**Caenorhabditis elegans spd-2 Spindle-defective protein 2 [P91870]**

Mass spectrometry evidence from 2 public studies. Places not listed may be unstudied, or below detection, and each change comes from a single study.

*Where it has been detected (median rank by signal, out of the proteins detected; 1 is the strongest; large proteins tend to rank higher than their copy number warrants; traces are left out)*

young adult	#2500 of 5400 (1 study)

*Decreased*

whole adult Caenorhabditis elegans worms fed E. coli HT115; ncl-1 RNAi vs control RNAi at adult day 2: 1.6x (n=5)
1-day-old adult Caenorhabditis elegans wild-type worms; cisplatin (300 ug/ml, 6 h) vs untreated: 6x (n=4)